## Drosophila melanogaster metro – Menage a trois, isoform A

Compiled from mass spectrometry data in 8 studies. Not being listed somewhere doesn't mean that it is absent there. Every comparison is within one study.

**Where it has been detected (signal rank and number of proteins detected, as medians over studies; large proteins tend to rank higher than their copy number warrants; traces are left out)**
* head: #1400 of 5300 (3 studies, 810 to 1600)
* whole body: #1900 of 4900 (2 studies, 1800 to 2100)
* larva: #2400 of 5000 (1 study)
* prepupa: #2900 of 6900 (1 study)

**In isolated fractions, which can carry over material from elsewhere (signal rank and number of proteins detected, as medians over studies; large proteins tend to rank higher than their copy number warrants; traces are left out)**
* brain, mitochondria: #530 of 2000 (1 study)

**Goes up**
* indirect flight muscles of adult Drosophila melanogaster | salm knockdown vs wild type | 5.5-fold (n=2)

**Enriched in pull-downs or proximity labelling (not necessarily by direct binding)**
* immunoprecipitates from synaptosome preparations of adult Drosophila melanogaster heads | anti-BRP immunoprecipitation vs IgG control | 6.8-fold (n=4)

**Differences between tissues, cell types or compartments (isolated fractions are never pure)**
* Drosophila melanogaster | jump muscle vs flight muscle | 9.3-fold higher (n=2)